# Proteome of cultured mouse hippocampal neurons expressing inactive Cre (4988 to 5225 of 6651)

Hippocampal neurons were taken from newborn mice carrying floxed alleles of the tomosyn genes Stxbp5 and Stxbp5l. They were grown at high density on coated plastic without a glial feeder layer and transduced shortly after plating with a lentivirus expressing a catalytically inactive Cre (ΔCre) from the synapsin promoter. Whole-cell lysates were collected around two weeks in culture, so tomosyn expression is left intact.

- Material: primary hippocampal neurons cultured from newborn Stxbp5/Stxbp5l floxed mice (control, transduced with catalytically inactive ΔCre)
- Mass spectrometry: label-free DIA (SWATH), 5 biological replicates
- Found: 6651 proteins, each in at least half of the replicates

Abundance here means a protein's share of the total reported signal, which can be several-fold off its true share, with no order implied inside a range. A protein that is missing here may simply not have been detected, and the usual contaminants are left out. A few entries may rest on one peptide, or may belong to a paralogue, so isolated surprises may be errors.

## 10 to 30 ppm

- Aars2
- Abca8b
- Abcb9
- Abcd2
- Acvr1
- Ahdc1
- Aktip
- Ankib1
- Ankle2
- Ankrd13a
- Ankrd40
- Ankrd49
- Apaf1
- Arb2a
- Arid2
- Armt1
- Ascc3
- B3glct
- B4galnt1
- Bccip
- Bckdk
- Bms1
- Brinp2
- Btaf1
- Btd
- C1ql3
- Cacna1a/Cacna1e
- Cacna1b
- Cacna2d2
- Cbx6
- Ccdc90b
- Cd2bp2
- Cdk5rap3
- Chac2
- Chrm1
- Chrm3
- Cntn2
- Crnkl1
- Crtc3
- Cul9/Cul7
- Cutc
- Cwc22
- Cyth2
- Dagla
- Dcaf6
- Dcun1d4
- Dennd11
- Diablo
- Dnajb5
- Dst
- Dync2li1
- Edc3
- Eif4enif1
- Emg1
- Epha6
- Eppk1/Plec
- Ercc4
- Exosc10
- Exosc6
- Fbxo30
- Fbxo4
- Fbxw9
- Fchsd2
- Fhip2b/Fhip2a
- Fhl3
- Flad1
- Flrt2
- Fndc3a
- Foxred1
- Fto
- Fyco1
- Gabarapl1
- Gdpgp1
- Ggcx
- Golgb1
- Golm1
- Gpat4
- Grm1
- Gtdc1
- Gtf2a1
- Gtf2a2
- Gtpbp8
- H6pd
- Hk3
- Hmgn5
- Htt
- Ift52
- Ift81
- Igfbpl1
- Igtp
- Ikbip
- Ipo8
- Irf3
- Ivns1abp
- Jakmip1
- Jmy
- Kctd6
- Klhl26
- Klhl42
- Lgals3bp
- Lgals8
- Limd2
- Lipa
- Lmtk2
- Lonrf2
- Lrrc14
- Lsm1
- Mad1l1
- Map2k5
- Mapda
- Mars2
- Mbd3
- Mcc
- Mdga2
- Med1
- MGI:1920717
- Mib1
- Mib2
- Mindy1
- Mrpl27
- Mrps10
- Mrps6
- Msh2
- Mt-Cyb
- Mtr
- Nadk
- Ncbp3
- Ncoa1
- Ndufaf4
- Ndufaf5
- Nfkb1
- Nip7
- Nipbl
- Nob1
- Noct
- Nol4l
- Nol9
- Nt5m
- Ntan1
- Nudt14
- Nudt16
- Nudt18
- Nup214
- Ophn1
- Otud7b/Otud7a
- Pacsin3
- Pam16
- Pan3
- Panx1
- Paqr4
- Pars2
- Pbk
- Pcdhga2
- Pde4b
- Pgap4
- Phax
- Phkg2
- Pikfyve
- Plcb4
- Plekha6
- Plekhg5
- Pml
- Pofut1
- Ppie
- Psme3ip1
- Ptprr
- Ranbp2
- Rbpms
- Resf1
- Retsat
- Rgs12
- Rhoa
- Rhof
- Rhoq
- Riok3
- Riox1
- Rpa3
- Rps27l
- Rwdd2a
- Scn8a
- Sema4f
- Senp3
- Serinc1
- Sesn2
- Sirt5
- Slc17a6
- Slc2a13
- Slc9a8
- Slit2
- Smg9
- Smim26
- Sntb1
- Sowahc
- Sptlc2
- Sqor
- Stag1
- Stag2/Stag1
- Stn1
- Sympk
- Tada1
- Tapbp
- Tbc1d8b
- Tbk1
- Tgfb2
- Them6
- Thoc7
- Tmem186
- Tmem205
- Tmem245
- Tmem67
- Tmppe
- Tmub1
- Trappc14
- Trip4
- Trmt6
- Ttc4
- Tut7
- Tyw5
- Ubap2
- Ube2j1
- Ubr2
- Ulk2
- Unc5c/Unc5b
- Uprt
- Use1
- Vldlr
- Wdr24
- Wdr3
- Wdr33
- Wdr36
- Wwp2
- Xpr1
- Xrcc6
- Zdhhc20
- Zeb2
- Zfyve19
- Znf598
- Znrf2